# XP_017290139.1 cytochrome c oxidase subunit 7A-related protein, mitochondrial, Kryptolebias marmoratus

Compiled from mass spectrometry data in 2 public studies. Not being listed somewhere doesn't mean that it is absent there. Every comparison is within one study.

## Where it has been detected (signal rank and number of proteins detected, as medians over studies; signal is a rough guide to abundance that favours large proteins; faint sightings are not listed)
- liver; rank 360 of 800 (1 study)
- forebrain; rank 460 of 1200 (1 study)
- brain; rank 450 of 810 (1 study)